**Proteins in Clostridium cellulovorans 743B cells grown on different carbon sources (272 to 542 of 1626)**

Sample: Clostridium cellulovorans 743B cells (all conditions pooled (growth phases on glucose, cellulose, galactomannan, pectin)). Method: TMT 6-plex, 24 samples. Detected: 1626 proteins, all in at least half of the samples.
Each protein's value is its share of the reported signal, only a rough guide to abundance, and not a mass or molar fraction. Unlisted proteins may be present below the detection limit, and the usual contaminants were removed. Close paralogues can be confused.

272. 302577242 – lactaldehyde reductase: 0.092%
273. 302577389 – H+transporting two-sector ATPase E subunit: 0.092%
274. 302578584 – phosphofructokinase: 0.092%
275. 302578670 – dipeptidase: 0.092%
276. 302576100 – Shikimate kinase: 0.092%
277. 302577792 – metal dependent phosphohydrolase: 0.091%
278. 302580006 – ribosomal protein L9: 0.091%
279. 302576127 – excinuclease ABC, A subunit: 0.091%
280. 302579436 – glycyl-tRNA synthetase: 0.091%
281. 302580029 – single-stranded nucleic acid binding R3H domain-containing protein: 0.091%
282. 302578468 – arginyl-tRNA synthetase: 0.091%
283. 302576997 – L-arabinose isomerase: 0.091%
284. 302577128 – hypothetical protein Clocel_1387: 0.091%
285. 302579127 – ABC transporter related: 0.09%
286. 302577789 – Phosphotransferase system, phosphocarrier protein HPr: 0.089%
287. 302577334 – NAD+ synthetase: 0.089%
288. 302577767 – Aluminium resistance family protein: 0.089%
289. 302579698 – acetylornithine and succinylornithine aminotransferase: 0.088%
290. 302577447 – flagellar motor switch protein FliG: 0.088%
291. 302578871 – glycosidase related protein: 0.088%
292. 302577568 – GTP-binding protein TypA: 0.088%
293. 302578730 – ATP synthase F1, delta subunit: 0.087%
294. 302579121 – methyl-accepting chemotaxis sensory transducer with Cache sensor: 0.087%
295. 302577652 – peptidase M24: 0.086%
296. 302578745 – peptide chain release factor 1: 0.086%
297. 302579999 – adenylosuccinate synthetase: 0.086%
298. 302577403 – HPr kinase: 0.086%
299. 302575886 – transcriptional regulator, AbrB family: 0.085%
300. 302578298 – aconitate hydratase domain-containing protein: 0.085%
301. 302576489 – enolase: 0.085%
302. 302579747 – hydrogenase, Fe-only: 0.085%
303. 302577337 – glycosyl transferase group 1: 0.085%
304. 302576161 – malic protein NAD-binding: 0.085%
305. 302576762 – Dockerin type 1: 0.085%
306. 302578301 – LPXTG-motif cell wall anchor domain protein: 0.084%
307. 302577982 – major facilitator superfamily MFS_1: 0.084%
308. 302577829 – Peptidoglycan glycosyltransferase: 0.084%
309. 302579957 – gamma-glutamyl phosphate reductase: 0.084%
310. 302576351 – xylulokinase: 0.083%
311. 302577300 – hypothetical protein Clocel_1564: 0.083%
312. 302579435 – UDP-N-acetylmuramoylalanine/D-glutamate ligase: 0.083%
313. 302578731 – ATP synthase F0, B subunit: 0.082%
314. 302576935 – Extracellular ligand-binding receptor: 0.082%
315. 302575866 – 5,10-methylenetetrahydrofolate reductase: 0.082%
316. 302578294 – ABC-type sugar transport system periplasmic component-like protein: 0.082%
317. 302579466 – UDP-N-acetylglucosamine pyrophosphorylase: 0.082%
318. 302577803 – adenine phosphoribosyltransferase: 0.081%
319. 302576398 – ABC transporter related: 0.081%
320. 302577664 – NusB antitermination factor: 0.081%
321. 302577680 – aminotransferase class I and II: 0.081%
322. 302579696 – arginine biosynthesis bifunctional protein ArgJ: 0.08%
323. 302577479 – GTP-binding protein YchF: 0.08%
324. 302577199 – RNA polymerase, sigma 70 subunit, RpoD subfamily: 0.08%
325. 302577097 – oligopeptide/dipeptide ABC transporter, ATPase subunit: 0.08%
326. 302579419 – ATP:guanido phosphotransferase: 0.079%
327. 302578352 – glutamate synthase, NADH/NADPH, small subunit: 0.078%
328. 302577305 – ATP-dependent protease La: 0.078%
329. 302579051 – hypothetical protein Clocel_3384: 0.078%
330. 302577525 – ribosomal protein S15: 0.078%
331. 302578363 – NLPA lipoprotein: 0.078%
332. 302577578 – cell division protein FtsZ: 0.077%
333. 302579768 – Dockerin type 1: 0.077%
334. 302579687 – ABC transporter related: 0.077%
335. 302577793 – recA protein: 0.077%
336. 302575923 – Proteinase inhibitor I42, chagasin: 0.077%
337. 302577965 – L-fucose isomerase-like: 0.077%
338. 302577098 – oligopeptide/dipeptide ABC transporter, ATPase subunit: 0.076%
339. 302578642 – inosine-5'-monophosphate dehydrogenase: 0.076%
340. 302578597 – protein of unknown function DUF1232: 0.076%
341. 302577904 – methyl-accepting chemotaxis sensory transducer with Cache sensor: 0.076%
342. 302579404 – NusG antitermination factor: 0.076%
343. 302577270 – ribose-phosphate pyrophosphokinase: 0.076%
344. 302578710 – Tex-like protein-like: 0.076%
345. 302578420 – nitrogen regulatory protein P-II: 0.076%
346. 302578063 – Hemolysin-type calcium-binding region: 0.075%
347. 302578790 – hypothetical protein Clocel_3112: 0.075%
348. 302578560 – hypothetical protein Clocel_2877: 0.075%
349. 302575785 – DNA gyrase, B subunit: 0.075%
350. 302579437 – hypothetical protein Clocel_3779: 0.075%
351. 302578447 – septum site-determining protein MinD: 0.075%
352. 302578728 – ATP synthase F1, gamma subunit: 0.075%
353. 302578557 – homoserine kinase: 0.074%
354. 302578440 – Radical SAM domain protein: 0.074%
355. 302576749 – SpoOM family protein: 0.073%
356. 302577634 – signal recognition particle protein: 0.073%
357. 302578568 – cold-shock DNA-binding domain protein: 0.073%
358. 302578657 – CoA-binding domain protein: 0.073%
359. 302577681 – iron-containing alcohol dehydrogenase: 0.072%
360. 302579346 – Citrate synthase: 0.072%
361. 302579356 – ribosomal protein L13: 0.072%
362. 302577477 – deoxyribose-phosphate aldolase: 0.072%
363. 302578561 – phosphotransferase system PTS lactose/cellobiose-specific IIA subunit: 0.071%
364. 302577014 – cell division ATP-binding protein FtsE: 0.071%
365. 302577421 – CheW protein: 0.071%
366. 302577615 – protein of unknown function DUF322: 0.071%
367. 302577341 – diaminopimelate epimerase: 0.07%
368. 302575789 – protein of unknown function UPF0182: 0.069%
369. 302576394 – diaminopimelate decarboxylase: 0.069%
370. 302576798 – pyridoxamine 5'-phosphate oxidase-related FMN-binding: 0.069%
371. 302577849 – UTP-glucose-1-phosphate uridylyltransferase: 0.069%
372. 302578293 – Xylan 1,4-beta-xylosidase: 0.069%
373. 302575935 – hypothetical protein Clocel_0159: 0.069%
374. 302579740 – galactokinase: 0.069%
375. 302576143 – hypothetical protein Clocel_0375: 0.069%
376. 302578372 – ferrous iron transport protein B: 0.069%
377. 302575879 – PSP1 domain protein: 0.068%
378. 302575934 – Tetratricopeptide TPR_1 repeat-containing protein: 0.068%
379. 302579960 – uridine phosphorylase: 0.068%
380. 302579384 – ribosomal protein L16: 0.068%
381. 302577599 – YicC-like domain-containing protein: 0.067%
382. 302577790 – aminotransferase class I and II: 0.067%
383. 302576452 – D-alanine/D-alanine ligase: 0.067%
384. 302579523 – helix-turn-helix domain protein: 0.067%
385. 302579867 – putative transcriptional regulator, GntR family: 0.066%
386. 302578351 – cell wall hydrolase/autolysin: 0.066%
387. 302578429 – endoribonuclease L-PSP: 0.066%
388. 302578679 – 3-phosphoshikimate 1-carboxyvinyltransferase: 0.066%
389. 302577885 – 2-isopropylmalate synthase: 0.066%
390. 302579126 – Na+ ABC transporter, NatB: 0.066%
391. 302577594 – ribosome-associated GTPase EngA: 0.066%
392. 302577429 – flagellar motor switch protein FliM: 0.066%
393. 302579383 – ribosomal protein L29: 0.066%
394. 302577458 – flagellar basal body-associated protein FliL: 0.065%
395. 302577065 – acetolactate synthase, large subunit, biosynthetic type: 0.065%
396. 302577509 – ribosome recycling factor: 0.065%
397. 302579450 – RNA binding S1 domain protein: 0.065%
398. 302576994 – transcriptional regulator, ArsR family: 0.065%
399. 302576924 – hypothetical protein Clocel_1180: 0.065%
400. 302575855 – chorismate synthase: 0.065%
401. 302577446 – flagellar M-ring protein FliF: 0.064%
402. 302576396 – cobalamin B12-binding domain protein: 0.064%
403. 302579285 – protein of unknown function DUF181: 0.064%
404. 302579771 – Radical SAM domain protein: 0.064%
405. 302578079 – DJ-1 family protein: 0.064%
406. 302575851 – transcriptional regulator, DeoR family: 0.063%
407. 302577439 – flagellar protein FliS: 0.063%
408. 302578093 – Nucleotidyl transferase: 0.063%
409. 302578434 – GTP-binding protein Obg/CgtA: 0.062%
410. 302578325 – acyl-CoA dehydrogenase domain-containing protein: 0.062%
411. 302577022 – shikimate 5-dehydrogenase: 0.062%
412. 302577329 – transcriptional regulator, AsnC family: 0.062%
413. 302577746 – aspartyl-tRNA synthetase: 0.062%
414. 302579823 – acetolactate synthase, large subunit, biosynthetic type: 0.062%
415. 302577544 – pyruvate formate-lyase activating enzyme: 0.062%
416. 302577832 – GTP-binding proten HflX: 0.062%
417. 302577183 – histidine triad (HIT) protein: 0.062%
418. 302577739 – ribosomal protein L20: 0.062%
419. 302577653 – translation elongation factor P: 0.061%
420. 302578714 – sigma 54 modulation protein/ribosomal protein S30EA: 0.061%
421. 302575900 – OmpA/MotB domain protein: 0.061%
422. 302578177 – cysteine synthase: 0.061%
423. 302579556 – Mannosyl-glycoprotein endo-beta-N-acetylglucosaminidase: 0.06%
424. 302575780 – chromosomal replication initiator protein DnaA: 0.06%
425. 302578096 – protein of unknown function DUF115: 0.06%
426. 302577602 – DNA-directed RNA polymerase, omega subunit: 0.06%
427. 302577762 – RNA modification enzyme, MiaB family: 0.06%
428. 302579387 – ribosomal protein S19: 0.06%
429. 302576548 – hypothetical protein Clocel_0790: 0.06%
430. 302579371 – preprotein translocase, SecY subunit: 0.06%
431. 302577275 – RNA binding S1 domain protein: 0.06%
432. 302575924 – Proteinase inhibitor I42, chagasin: 0.06%
433. 302578430 – cell envelope-related transcriptional attenuator: 0.059%
434. 302579056 – histidyl-tRNA synthetase: 0.059%
435. 302577933 – Porphobilinogen synthase: 0.059%
436. 302579330 – phosphoglucosamine mutase: 0.059%
437. 302579153 – glycoside hydrolase family 2 sugar binding: 0.059%
438. 302579131 – hypothetical protein Clocel_3465: 0.058%
439. 302578856 – hypothetical protein Clocel_3182: 0.058%
440. 302578868 – mannose-6-phosphate isomerase, class I: 0.058%
441. 302576852 – cysteinyl-tRNA synthetase: 0.058%
442. 302577688 – CoA-substrate-specific enzyme activase: 0.057%
443. 302578563 – PTS system, lactose/cellobiose family IIC subunit: 0.057%
444. 302575817 – binding-protein-dependent transport systems inner membrane component: 0.057%
445. 302577015 – protein of unknown function DUF214: 0.057%
446. 302579791 – enoyl-(acyl-carrier-protein) reductase II: 0.057%
447. 302577386 – V-type sodium ATP synthase subunit G: 0.057%
448. 302577505 – GTP-sensing pleiotropic transcriptional repressor CodY: 0.056%
449. 302579738 – galactose-1-phosphate uridylyltransferase: 0.055%
450. 302577888 – phenylalanyl-tRNA synthetase, alpha subunit: 0.055%
451. 302579948 – glycosyl transferase group 1: 0.055%
452. 302577193 – hypothetical protein Clocel_1452: 0.055%
453. 302576335 – methyl-accepting chemotaxis sensory transducer: 0.054%
454. 302576423 – Cof-like hydrolase: 0.054%
455. 302578502 – Dockerin type 1: 0.054%
456. 302579739 – UDP-glucose 4-epimerase: 0.054%
457. 302577999 – amino acid adenylation domain protein: 0.054%
458. 302578532 – type I secretion system ATPase: 0.054%
459. 302577632 – signal recognition particle-docking protein FtsY: 0.054%
460. 302577427 – response regulator receiver protein: 0.054%
461. 302577513 – membrane-associated zinc metalloprotease: 0.053%
462. 302577330 – tRNA synthetase class II (D K and N): 0.053%
463. 302577934 – uroporphyrin-III C-methyltransferase: 0.052%
464. 302579717 – extracellular solute-binding protein family 1: 0.052%
465. 302579410 – RNA methyltransferase, TrmH family, group 3: 0.052%
466. 302579783 – acetyl-CoA carboxylase, carboxyl transferase, alpha subunit: 0.052%
467. 302577600 – protein of unknown function DUF370: 0.052%
468. 302577665 – Methylenetetrahydrofolate dehydrogenase (NADP(+)): 0.052%
469. 302577190 – cytidine deaminase: 0.052%
470. 302578275 – Dockerin type 1: 0.052%
471. 302579997 – acyl-ACP thioesterase: 0.052%
472. 302575814 – two component transcriptional regulator, AraC family: 0.052%
473. 302577942 – ATP:corrinoid adenosyltransferase BtuR/CobO/CobP: 0.052%
474. 302579959 – phosphopentomutase: 0.051%
475. 302577563 – protein of unknown function DUF965: 0.051%
476. 302579373 – ribosomal protein L30: 0.051%
477. 302576892 – heroin esterase: 0.051%
478. 302577985 – 2-dehydro-3-deoxyphosphogluconate aldolase/4-hydroxy-2-oxoglutarate aldolase: 0.051%
479. 302580027 – tRNA modification GTPase TrmE: 0.051%
480. 302578161 – LPXTG-motif cell wall anchor domain protein: 0.05%
481. 302577548 – transcription elongation factor GreA: 0.05%
482. 302580020 – parB-like partition protein: 0.05%
483. 302579465 – ribose-phosphate pyrophosphokinase: 0.05%
484. 302576999 – transaldolase: 0.05%
485. 302578435 – ribosomal protein L27: 0.05%
486. 302577499 – Uracil phosphoribosyltransferase: 0.05%
487. 302577158 – chaperone protein DnaJ: 0.05%
488. 302577831 – hypoxanthine phosphoribosyltransferase: 0.05%
489. 302578326 – 6-deoxyerythronolide-B synthase: 0.049%
490. 302579339 – FAD-dependent pyridine nucleotide-disulphide oxidoreductase: 0.049%
491. 302576884 – iron-containing alcohol dehydrogenase: 0.049%
492. 302575852 – 1-phosphofructokinase: 0.049%
493. 302577049 – hypothetical protein Clocel_1307: 0.049%
494. 302577709 – single-strand binding protein/Primosomal replication protein n: 0.049%
495. 302577442 – flagellin domain protein: 0.049%
496. 302577153 – GTP-binding protein LepA: 0.049%
497. 302576315 – carbonic anhydrase: 0.049%
498. 302576296 – Peroxiredoxin: 0.049%
499. 302576471 – ABC transporter related: 0.049%
500. 302579004 – GDSL family lipase: 0.049%
501. 302577893 – Indole-3-glycerol-phosphate synthase: 0.048%
502. 302579308 – Dockerin type 1: 0.048%
503. 302576344 – hypothetical protein Clocel_0585: 0.048%
504. 302577744 – glutamyl-tRNA(Gln) amidotransferase, A subunit: 0.047%
505. 302576256 – dihydroxy-acid dehydratase: 0.047%
506. 302576426 – CBS domain containing protein: 0.047%
507. 302577571 – peptidase U32: 0.047%
508. 302577483 – UDP-N-acetylmuramyl-tripeptide synthetase: 0.046%
509. 302580005 – Sigma 54 interacting domain protein: 0.046%
510. 302579812 – Phenylacetate--CoA ligase: 0.046%
511. 302577360 – cell division protein FtsA: 0.046%
512. 302578599 – oligoendopeptidase F: 0.046%
513. 302577508 – uridylate kinase: 0.046%
514. 302576311 – Bacteriocin class II, amylovorin-like: 0.046%
515. 302575922 – Proteinase inhibitor I42, chagasin: 0.046%
516. 302577929 – protein of unknown function DUF354: 0.046%
517. 302577166 – Ig domain protein group 2 domain protein: 0.046%
518. 302576321 – Alpha-galactosidase: 0.046%
519. 302576350 – transaldolase: 0.046%
520. 302576955 – Ig domain protein group 2 domain protein: 0.046%
521. 302577062 – 2-isopropylmalate synthase/homocitrate synthase family protein: 0.046%
522. 302575921 – secretion protein HlyD family protein: 0.045%
523. 302579547 – asparagine synthase (glutamine-hydrolyzing): 0.045%
524. 302578384 – AAA ATPase central domain protein: 0.045%
525. 302577433 – flagellar hook-associated protein FlgK: 0.045%
526. 302578531 – secretion protein HlyD family protein: 0.045%
527. 302579558 – aldo/keto reductase: 0.045%
528. 302578304 – N-acetyl-gamma-glutamyl-phosphate reductase: 0.045%
529. 302576160 – fumarate hydratase, class II: 0.045%
530. 302580022 – parB-like partition protein: 0.044%
531. 302577810 – preprotein translocase, YajC subunit: 0.044%
532. 302579145 – FAD-dependent pyridine nucleotide-disulphide oxidoreductase: 0.044%
533. 302576430 – hypothetical protein Clocel_0671: 0.044%
534. 302578330 – hypothetical protein Clocel_2638: 0.044%
535. 302578178 – transcriptional regulator, BadM/Rrf2 family: 0.044%
536. 302579581 – methyl-accepting chemotaxis sensory transducer: 0.043%
537. 302577027 – glycogen/starch/alpha-glucan phosphorylase: 0.043%
538. 302575888 – peptidase S1 and S6 chymotrypsin/Hap: 0.043%
539. 302578439 – Protein of unknown function DUF2344: 0.043%
540. 302578562 – hypothetical protein Clocel_2879: 0.043%
541. 302577272 – gamma-glutamyl phosphate reductase: 0.043%
542. 302575885 – NLP/P60 protein: 0.043%